Oryctolagus cuniculus Catechol-O-methyltransferase (COMT)

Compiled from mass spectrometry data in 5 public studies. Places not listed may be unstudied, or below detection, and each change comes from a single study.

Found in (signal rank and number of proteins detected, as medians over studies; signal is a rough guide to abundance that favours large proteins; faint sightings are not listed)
* liver  no. 51 of 800 (3 studies, 51 to 710)
* seminal plasma  no. 200 of 390 (1 study)
* heart left ventricle  no. 1300 of 4300 (1 study)
* liver (Oryctolagus cuniculus with Rabbit haemorrhagic disease virus)  no. 780 of 1200 (1 study)